# Oxygen-dependent coproporphyrinogen-III oxidase, mitochondrial (Cpox) in Mus musculus [P36552] (entries 1 to 196 of 393)

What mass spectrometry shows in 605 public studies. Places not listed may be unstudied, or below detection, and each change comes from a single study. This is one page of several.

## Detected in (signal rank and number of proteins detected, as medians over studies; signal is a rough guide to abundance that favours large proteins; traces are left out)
- reticulocytes	#140 of 2000 (1 study)
- bone marrow	#320 of 2600 (5 studies, 240 to 440)
- pelvis	#660 of 6100 (1 study)
- forearm bone	#680 of 6400 (1 study)
- induced regulatory T cells	#530 of 3800 (1 study)
- spleen	#710 of 6300 (12 studies, middle half 240 to 940)
- liver	#620 of 4500 (97 studies, middle half 490 to 740)
- hepatoma cells	#890 of 8600 (1 study)
- calvaria	#660 of 4600 (1 study)
- podocytes	#850 of 7400 (1 study)
- lineage-negative bone marrow cells	#630 of 4000 (1 study)
- preCFU-E bone marrow progenitors	#710 of 4400 (1 study)
- kidney	#840 of 5100 (27 studies, middle half 680 to 1100)
- femur	#730 of 3700 (2 studies, 720 to 740)
- hepatocytes	#770 of 3900 (5 studies, 420 to 1600)
- MEF cells	#890 of 5100 (1 study)
- kidney medullary cells	#820 of 4200 (1 study)
- LM3 cells	#960 of 5800 (1 study)
- mIMCD-3 cells	#900 of 5100 (2 studies, 890 to 910)
- primary hepatocytes	#930 of 4900 (2 studies, 620 to 1200)
- feces (microbial community with Mus musculus)	#360 of 750 (1 study)
- granulosa cells	#790 of 3200 (1 study)
- small cell lung cancer cells	#1100 of 5700 (1 study)
- heart infarct border zone	#760 of 2900 (1 study)
- intestinal epithelial cells	#1200 of 7300 (1 study)
- cardiomyocytes	#630 of 1800 (3 studies, 530 to 900)
- kidney cortex	#610 of 1700 (1 study)
- heart left ventricle	#990 of 4200 (5 studies, 750 to 2200)
- mammary tumor cells	#810 of 2700 (1 study)
- left ventricle	#1100 of 4700 (6 studies, 610 to 1700)
- kidney tubules	#1200 of 6100 (2 studies, 890 to 1600)
- Y1 cells	#930 of 3400 (1 study)
- large intestine	#1400 of 7300 (1 study)
- intestinal organoids	#1100 of 4600 (3 studies, 1000 to 1200)
- activated B cells	#1400 of 7800 (2 studies, 1400 to 1500)
- stomach	#1400 of 7700 (3 studies, 960 to 1700)
- bone marrow inflammatory monocytes	#1400 of 6700 (1 study)
- right ventricle	#1200 of 4800 (4 studies, 950 to 1900)
- sublingual gland	#1100 of 3900 (1 study)
- pancreas	#1500 of 7000 (3 studies, 940 to 1700)
- lung fibroblasts	#1500 of 7100 (1 study)
- testis	#1600 of 8400 (3 studies, 1300 to 2900)
- heart	#1100 of 3900 (29 studies, middle half 940 to 1300)
- gastric epithelial cells	#1200 of 4400 (1 study)
- left atrium	#1300 of 5300 (2 studies, 1100 to 1500)
- fetal liver HSPCs	#1100 of 3800 (1 study)
- cardiac outflow tract	#1400 of 6200 (1 study)
- alveolar type 2 cells	#1100 of 3700 (1 study)
- colon epithelium (Mus musculus with Citrobacter rodentium)	#1500 of 6300 (1 study)
- cortical GFP-negative cells	#1300 of 4700 (1 study)
- jejunum	#1400 of 5400 (3 studies, 510 to 1800)
- right atrium	#1400 of 5500 (2 studies, 1200 to 1600)
- posterior presomitic mesoderm	#1700 of 7400 (1 study)
- pancreatic cancer organoids	#1400 of 5100 (1 study)
- anterior presomitic mesoderm	#1700 of 7500 (1 study)
- T cells	#1600 of 6100 (3 studies, 1400 to 2400)
- Purkinje cells	#1100 of 2600 (1 study)
- submandibular gland	#1300 of 3900 (1 study)
- pancreatic epithelial cells	#1600 of 5400 (1 study)
- muscle	#1300 of 3500 (2 studies, 960 to 1600)
- cortical thymic epithelial cells	#1200 of 2900 (1 study)
- embryonic fibroblasts	#1700 of 6400 (23 studies, middle half 1500 to 2200)
- Neuro-2a cells	#1800 of 6900 (3 studies, 1500 to 3200)
- somites	#1900 of 7500 (1 study)
- blood progenitor cells	#2000 of 8300 (1 study)
- gastruloids	#1600 of 5000 (1 study)
- diaphragm	#1800 of 6100 (1 study)
- fibroblasts	#1800 of 6400 (2 studies, 1300 to 2300)
- MPC3 cells	#1100 of 2500 (1 study)
- pancreatic islets	#1900 of 7200 (4 studies, 1400 to 3500)
- soleus muscle	#1600 of 4800 (5 studies, 410 to 2100)
- head	#1800 of 5800 (1 study)
- Ba/F3 cells	#1700 of 4900 (3 studies, 1300 to 2000)
- CGR8 cells	#1900 of 6000 (1 study)
- neural stem cells	#2000 of 6500 (2 studies, 1900 to 2000)
- lymph node T cells	#2000 of 7000 (1 study)
- Paneth cells (Mus musculus with Salmonella enterica)	#1600 of 4600 (1 study)
- small intestine	#1800 of 5200 (3 studies, 390 to 2300)
- LSK hematopoietic stem and progenitor cells	#960 of 1500 (1 study)
- natural killer cells	#1700 of 4600 (2 studies, 1200 to 2200)
- skeletal muscle	#1500 of 3800 (8 studies, middle half 1400 to 1700)
- intestine	#1900 of 6000 (4 studies, 590 to 2900)
- colon (Mus musculus with Citrobacter rodentium)	#1700 of 4700 (1 study)
- thymus	#2200 of 7800 (3 studies, 1200 to 2400)
- naive CD4+ T cells	#1600 of 4200 (2 studies, 1500 to 1700)
- cytotoxic T cells	#2000 of 6600 (5 studies, 1600 to 2300)
- muscle stem cells	#2100 of 6900 (1 study)
- calvarial osteoblasts	#1800 of 4800 (1 study)
- small intestine epithelium	#1700 of 4200 (2 studies, 1100 to 2200)
- type II pneumocytes	#1000 of 1600 (1 study)
- spleen B cells	#2000 of 5900 (2 studies, 1700 to 2200)
- pericytes	#1800 of 5000 (1 study)
- ovary	#2100 of 6900 (2 studies, 1600 to 2700)
- colon epithelial cells	#1800 of 4700 (5 studies, 1100 to 2700)
- primary myoblasts	#1800 of 5000 (2 studies, 1800 to 1900)
- Paneth cells	#1800 of 4600 (1 study)
- RAW264.7 cells	#1900 of 5300 (3 studies, 1700 to 2400)
- liver sinusoidal endothelial cells	#2100 of 6500 (1 study)
- E0771 cells	#2000 of 6000 (1 study)
- pancreatic cancer cells	#2200 of 7100 (1 study)
- proximal colon	#2000 of 5900 (1 study)
- neuroblastoma tumor	#2400 of 8200 (2 studies, 2300 to 2600)
- C2C12 cells	#2100 of 6100 (2 studies, 2000 to 2200)
- lymph node fibroblastic reticular cells	#1400 of 2800 (1 study)
- rectus femoris muscle	#1400 of 2700 (1 study)
- oocytes	#1900 of 4700 (2 studies, 1800 to 1900)
- C2C12 myoblasts	#1100 of 1700 (1 study)
- splenic red pulp macrophages	#2200 of 6400 (1 study)
- paw skin	#2300 of 6900 (2 studies, 1900 to 2600)
- blastocyst	#1800 of 4300 (4 studies, 1200 to 2200)
- peritoneal exudate cells	#1900 of 4700 (1 study)
- spinal cord stem cell cultures	#2400 of 7700 (1 study)
- reprogrammed hepatocytes	#1700 of 3800 (1 study)
- activated CD4+ T cells	#1900 of 4600 (2 studies, 1200 to 2500)
- blood basophils	#1700 of 3700 (1 study)
- bone marrow pro/pre-B cells	#1800 of 4200 (1 study)
- lung	#2100 of 5800 (17 studies, middle half 1600 to 2800)
- IMG microglial cells	#2400 of 7700 (2 studies, 2200 to 2700)
- neural retina	#2200 of 6200 (2 studies, 1600 to 2800)
- distal colon	#2200 of 6000 (1 study)
- lung adenocarcinoma cells	#2100 of 5500 (1 study)
- colon	#1700 of 3900 (9 studies, middle half 1700 to 2200)
- kidney glomerulus	#2600 of 8800 (1 study)
- spinal cord macrophages	#2600 of 8400 (1 study)
- pluripotent stem cells	#2400 of 7000 (1 study)
- CD8+ T cells	#2300 of 6600 (13 studies, middle half 1700 to 2600)
- marginal zone B cells	#2000 of 4900 (1 study)
- splenic marginal zone B cells	#2000 of 4900 (1 study)
- cancer-associated fibroblasts	#2100 of 5500 (1 study)
- LLC cells	#2100 of 5500 (1 study)
- preMegE bone marrow progenitors	#1900 of 4200 (1 study)
- forepaw	#1700 of 3500 (1 study)
- thalamus	#2700 of 8800 (1 study)
- CLU177 cells	#1800 of 4100 (1 study)
- B16 cells	#2200 of 5600 (1 study)
- AML12 cells	#2200 of 5800 (2 studies, 1700 to 2800)
- retina	#2000 of 4500 (11 studies, middle half 1400 to 2000)
- embryo	#2200 of 5400 (2 studies, 1600 to 2700)
- spinal cord neural stem cells	#2200 of 5400 (1 study)
- kidney (Mus musculus with Mouse kidney parvovirus)	#1400 of 2100 (1 study)
- CD4+ T cells	#2500 of 7100 (7 studies, 1700 to 3500)
- cerebellum	#2400 of 6600 (5 studies, 2300 to 4000)
- blood plasma	#1500 of 2400 (1 study)
- TtT/GF cells	#1300 of 2000 (1 study)
- nucleus accumbens	#2200 of 5400 (1 study)
- C2C12 myotubes	#2200 of 5400 (2 studies, 2100 to 2300)
- ileum	#2400 of 6100 (1 study)
- lung tumor	#2100 of 5000 (2 studies, 1100 to 3200)
- bone marrow-derived dendritic cells	#1700 of 3200 (1 study)
- skin fibroblasts	#2200 of 5400 (1 study)
- morula	#2000 of 4300 (2 studies, 1800 to 2200)
- glomerulus	#2400 of 6100 (3 studies, 1800 to 4100)
- NCU10K cells	#1800 of 3600 (1 study)
- T-cell blasts	#2000 of 4100 (1 study)
- brain endothelial cells	#2100 of 4900 (4 studies, 1800 to 3000)
- tenocytes	#2400 of 6200 (1 study)
- astrocytes	#2500 of 6800 (2 studies, 2200 to 2900)
- Hepa 1-6 cells	#2400 of 6100 (2 studies, 2200 to 2600)
- gastrocnemius muscle	#1900 of 3800 (4 studies, 1400 to 2200)
- full-grown oocytes	#1800 of 3400 (1 study)
- preosteoclasts	#2400 of 5600 (1 study)
- activated splenocytes	#2300 of 5000 (1 study)
- cerebral cortex	#2700 of 6800 (7 studies, 1600 to 4100)
- late 2-cell embryo	#2300 of 5200 (2 studies, 2200 to 2500)
- NIH-3T3 cells	#2300 of 5300 (6 studies, 870 to 3800)
- alveolar macrophages	#2100 of 4000 (1 study)
- dorsal root ganglion	#2900 of 7900 (3 studies, 2900 to 3100)
- skin	#1700 of 2700 (3 studies, 1700 to 2500)
- Th2 cells	#2800 of 7200 (2 studies, 2600 to 3100)
- liver endothelial cells	#2100 of 4100 (1 study)
- macrophages	#2500 of 5500 (2 studies)
- naive CD8+ T cells	#2200 of 4300 (1 study)
- 3T3-L1 adipocytes	#1800 of 3000 (1 study)
- tibialis anterior muscle	#1700 of 2400 (2 studies, 1300 to 2100)
- MIN6 cells	#2600 of 5600 (2 studies, 1500 to 3600)
- saliva	#1800 of 2700 (1 study)
- peritoneal macrophages	#2800 of 6800 (1 study)
- liver-recruited macrophages	#2300 of 4600 (1 study)
- embryonic stem cells	#2500 of 5100 (22 studies, middle half 2100 to 3000)
- forebrain excitatory neurons	#2400 of 4700 (1 study)
- MII oocytes	#2500 of 5200 (2 studies)
- late 1-cell embryo	#2500 of 5200 (2 studies, 2500 to 2600)
- spleen T cells	#2000 of 3300 (1 study)
- J774A.1 cells	#2700 of 5900 (1 study)
- inhibitory forebrain neurons	#2100 of 3800 (1 study)
- quadriceps muscle	#2300 of 4200 (2 studies, 1700 to 2800)
- forebrain	#3000 of 7600 (1 study)
- mini-oocytes	#2700 of 6000 (1 study)
- blood myeloid cells	#2700 of 6000 (1 study)
- hippocampus	#2600 of 5300 (23 studies, middle half 2200 to 3000)
- immortalized bone marrow-derived macrophages	#2600 of 5400 (2 studies, 1700 to 3400)
- hippocampal neurons	#3000 of 7300 (2 studies, 2700 to 3400)
- MH22a cells	#2800 of 6300 (1 study)
- bone marrow-derived macrophages	#2800 of 6300 (5 studies, 2300 to 2900)
- N9 microglia	#2800 of 6300 (1 study)
- cortical cultures (Mus musculus with Human alphaherpesvirus 1)	#2300 of 4100 (1 study)